**Oryza sativa Splicing factor 3b, subunit 3, 130kDa (OSJNBa0026E05.6) [Q6YXY3]**

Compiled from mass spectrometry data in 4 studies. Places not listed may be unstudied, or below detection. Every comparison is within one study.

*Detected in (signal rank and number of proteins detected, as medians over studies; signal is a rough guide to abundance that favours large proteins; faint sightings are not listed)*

- cultured cells: #80 of 1900 (1 study)
- seed: #1800 of 6000 (1 study)
- leaf: #3400 of 9100 (2 studies, 1000 to 5800)

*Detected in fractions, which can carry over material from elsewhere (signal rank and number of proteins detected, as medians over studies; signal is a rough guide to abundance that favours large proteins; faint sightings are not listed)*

- leaf, plasma membrane: #160 of 2000 (1 study)

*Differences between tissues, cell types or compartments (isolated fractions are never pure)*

- Oryza sativa; seed vs leaf: 1.9× lower (n=3)